VITISV_040452, SKP1-like protein, Vitis vinifera [A5BBC4]

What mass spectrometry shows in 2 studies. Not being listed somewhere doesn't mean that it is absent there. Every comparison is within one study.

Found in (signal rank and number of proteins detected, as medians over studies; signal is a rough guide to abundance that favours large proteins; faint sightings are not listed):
• leaf petiole: rank 310 of 3900 (1 study)
• leaf petiole (Vitis vinifera with Grapevine red blotch virus): rank 340 of 4000 (1 study)
• berry skin: rank 400 of 1000 (1 study)
• berry skin (Vitis vinifera with Vitis labrusca): rank 420 of 820 (1 study)
• berry skin (Vitis vinifera with Vitis berlandieri with Vitis riparia): rank 540 of 1000 (1 study)
• leaf: rank 1600 of 2900 (1 study)
• leaf (Vitis vinifera with Grapevine red blotch virus): rank 1800 of 3000 (1 study)